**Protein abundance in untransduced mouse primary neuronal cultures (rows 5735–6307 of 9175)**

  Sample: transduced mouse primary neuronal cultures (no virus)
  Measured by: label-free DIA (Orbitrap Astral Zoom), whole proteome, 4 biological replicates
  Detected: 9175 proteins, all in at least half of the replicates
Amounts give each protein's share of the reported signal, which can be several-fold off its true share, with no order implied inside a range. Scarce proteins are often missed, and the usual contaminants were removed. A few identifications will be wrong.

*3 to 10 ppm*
  Aar2
  Aasdhppt
  Aatk
  Abca2
  Abhd17a
  Abt1
  Acads
  Actr5
  Adam11
  Adarb1
  Adck5
  Adgrb3
  Adi1
  Ahdc1
  Ak6
  Akap12
  Aldh8a1
  Alg3
  Angpt1
  Anxa1
  Ap4m1
  Ap4s1
  Ap5s1
  Aph1a
  Arc
  Arhgap20
  Arhgef1
  Arhgef18
  Arid4b
  Arpin
  Arpp21
  Astn2
  Atm
  Atp9b
  Atxn3
  Auts2
  B3glct
  B4galt3
  Bag4
  Bbs4
  Bdnf
  Bet1l
  Birc2
  Bloc1s4
  Bloc1s5
  Bltp2
  Bms1
  Bnip3l
  Bola1
  Borcs5
  Btbd1
  Bud23
  C1d
  C1galt1
  Ca2
  Cacng2
  Calcoco1
  Camkmt
  Carmil2
  Casd1
  Casp7
  Cbfb
  Ccm2
  Ccnl1
  Ccnt1
  Ccnt2
  Cdh10
  Cdh4
  Cep120
  Chd9
  Chn2
  Chrna7
  Chst10
  Cinp
  Ciz1
  Clcc1
  Clgn
  Cln8
  Cntn3
  Coa3
  Coch
  Commd8
  Coq10a
  Coq6
  Cox11
  Cox7a2l
  Cpb2
  Cpne7
  Cptp
  Crhbp
  Crot
  Crtc3
  Csnk1g2
  Ctdnep1
  Ctsl
  Cwc25
  Cwc27
  Cxxc1
  Cyb5d2
  Cyth1
  D8Ertd738e
  Dab1
  Dagla
  Dapk3
  Dcaf5
  Dcaf8
  Dcp1a
  Ddhd1
  Ddx18
  Ddx19b
  Ddx25
  Ddx51
  Ddx52
  Ddx56
  Dennd6a
  Depdc5
  Dhrs7
  Diablo
  Dnajc18
  Dnal1
  Dnal4
  Dohh
  Dok4
  Dpcd
  Dph1
  Dph5
  Dpy19l3
  Dus1l
  Dus4l
  Dusp23
  Dut
  Edem2
  Edem3
  Edrf1
  Eeig2
  Efna2
  Efr3a
  Elapor1
  Elmo1
  Eml5
  Eny2
  Epb41l2
  Epb41l4a
  Ephb1
  Ephb3
  Ercc2
  Ercc5
  Esyt1
  Exosc1
  Exosc5
  Fads3
  Fam118a
  Fam131b
  Fam193a
  Fam193b
  Fam234a
  Fam76a
  Fam8a1
  Fastkd5
  Fbxl2
  Fbxl3
  Fbxo25
  Fbxo38
  Fbxw8
  Fem1aa
  Fgf12
  Fgfr1op2
  Fhod3
  Fkbp1b
  Focad
  Fras1
  Frmpd4
  Fuca1
  Fut11
  Fut9
  Gabpa
  Gabrb1
  Galk2
  Gatad2a
  Gatb
  Gdpgp1
  Gemin4
  Gfod2
  Ggcx
  Ggh
  Gkap1
  Gle1
  Glra2
  Glt8d1
  Gna12
  Gne
  Gng5
  Gnl2
  Gnl3
  Gnpda2
  Gpatch8
  Gpr19
  Gpr22
  Gps2
  Gpx3
  Grb10
  Grem2
  Grm1
  Gtf2f2
  Gtf2h3
  Gtpbp8
  Gyg1
  Hat1
  Haus5
  Hdac10
  Heca
  Herc3
  Hgsnat
  Hk2
  Hmg20a
  Hmgcr
  Hs6st1
  Hscb
  Hypk
  Ice1
  Ift74
  Igf1r
  Igf2bp2
  Igf2bp3
  Ikbip
  Imp3
  Inhba
  Itfg2
  Jph4
  Kbtbd4
  Kcna3
  Kcnh2
  Kcnip3
  Kcnq2
  Kcnq5
  Kctd1
  Kctd3
  Kctd4
  Kdm5a
  Kdm6a
  Kif11
  Kin
  Klhl11
  Klhl20
  Klhl29
  Klhl9
  Kmt2d
  Kti12
  Lamtor1
  Large1
  Lats1
  Ldlr
  Limch1
  Lipt2
  Lmf1
  Lrch1
  Lrp1b
  Lrp6
  Lrrc41
  Lrrc4c
  Lrrc8c
  Lrrtm3
  Lsm1
  Lysmd2
  Lzts1
  Man2b2
  Map2k5
  Map3k12
  Marchf1
  Marchf6
  Masp1
  Mast3
  Med16
  Med18
  Med27
  Mef2c
  Mef2d
  Mettl16
  Mettl17
  Mettl6
  Mettl9
  Mex3a
  Mgat2
  Mgat5
  Micu2
  Mid1
  Mid2
  Mien1
  Mkln1
  Mmp16
  Mmp17
  Mnat1
  Mocs2
  Mov10
  Mpped1
  Mpv17l
  Mrm2
  Mrm3
  Mrpl32
  Mrpl53
  Mtmr6
  Mto1
  Mtrf1
  N4bp3
  Nabp2
  Nck1
  Ndufa3
  Nek7
  Nell1
  Neto2
  Neurod6
  Nfkb1
  Ngdn
  Ninj1
  Nkrf
  Nktr
  Nlrx1
  Nog
  Nop10
  Npy1r
  Nrf1
  Nrip3
  Nsd2
  Nsmce1
  Ntan1
  Nubp2
  Nudt14
  Nudt18
  Nudt8
  Nup50
  Nxph1
  Olfm3
  Omg
  Oplah
  Orai2
  Oxsm
  Pam16
  Pan2
  Paqr4
  Pcdh19
  Pcdhga2
  Pcdhgb6
  Pcdhgb7
  Pcf11
  Pde1c
  Pde3a
  Pde7a
  Pdp2
  Pdss1
  Peli1
  Per1
  Pex13
  Pex6
  Pggt1b
  Pgpep1
  Phactr3
  Phc2
  Phc3
  Pid1
  Pigg
  Pin4
  Plekhm2
  Plk2
  Plpp3
  Plpp6
  Plxnb1
  Pnisr
  Pno1
  Poglut2
  Poglut3
  Pold2
  Polg
  Polr3a
  Polr3f
  Pomk
  Pop4
  Pop5
  Pot1
  Ppif
  Ppip5k1
  Ppox
  Ppp1r11
  Ppp1r18
  Prkrip1
  Prmt2
  Prpf39
  Prr18
  Prr5
  Psmd10
  Psmg4
  Ptcd2
  Ptgr3
  Ptov1
  Pxn
  Pxylp1
  Pym1
  Qtrt1
  Rab36
  Rabl3
  Ralgapa2
  Ralgps2
  Ranbp10
  Rapgef5
  Rbfa
  Rbfox3
  Reps2
  Rfc2
  Rfc5
  Rfx3
  Rfx5
  Rgmb
  Rgs10
  Rgs13
  Rgs14
  Rhog
  Rnf130
  Rnf170
  Rnf216
  Rnf25
  Rngtt
  Rpp30
  Rps6kb1
  Rps6kc1
  Rsbn1
  Rsf1
  Rtn4r
  Sap30bp
  Sap30l
  Scap
  Scrn3
  Sdf4
  Selenof
  Sema4f
  Sema6d
  Sephs2
  Setd7
  Setdb1
  Sh2d5
  Sh3pxd2a
  Shisa4
  Sidt1
  Sik2
  Sirt3
  Sla
  Slc11a2
  Slc24a3
  Slc25a32
  Slc25a36
  Slc25a42
  Slc31a1
  Slc35a2
  Slc38a2
  Slc4a3
  Slc6a15
  Slc7a4
  Slc7a6
  Slitrk1
  Smad1
  Smarcad1
  Smarcd2
  Smc2
  Smc6
  Smim8
  Smoc1
  Smpd2
  Smpdl3b
  Snapc3
  Sostdc1
  Sox5
  Spg11
  Sppl2b
  Srrm3
  Ss18l1
  Sstr2
  St7
  Stat1
  Supt3
  Supt7l
  Syt12
  Tacc1
  Tada2b
  Taf5l
  Tbc1d16
  Tbp
  Terf2ip
  Tex2
  Tfb1m
  Tfe3
  Thap11
  Them6
  Thoc7
  Thra
  Thtpa
  Tiam2
  Timm21
  Tle3
  Tm9sf1
  Tma16
  Tma7
  Tmem130
  Tmem168
  Tmem175
  Tmem184c
  Tmem234
  Tmem263
  Tmem69
  Tmem87b
  Tnfaip8
  Tnk2
  Tnrc18
  Tor1a
  Tor2a
  Tpst1
  Traf2
  Traf6
  Trip4
  Trmt61a
  Trpc4
  Tsen2
  Tspan2
  Tspan31
  Ttc1
  Ttc17
  Ttc21b
  Ttc9c
  Txlng
  Txndc11
  Txndc16
  Txnl4a
  Txnrd3
  Uba52
  Ube2v2
  Ubtd2
  Uggt2
  Unc119b
  Upf3b
  Urb1
  Usp20
  Usp29
  Usp3
  Usp33
  Usp43
  Vopp1
  Vstm2l
  Vwa5b2
  Wapl
  Wdr46
  Wwp2
  Ybey
  Ybx3
  Yeats2
  Yeats4
  Zbtb21
  Zdhhc13
  Zdhhc5
  Zeb2
  Zfp266
  Zfp292
  Zfp57
  Zmat4
  Zmiz1
  Zmym2
  Znf280d
  Znf316
  Znf414
  Znf536
  Znf622
  Znf668
  Znf704
  Znf711
  Znf740
  Znrf2
  Zyx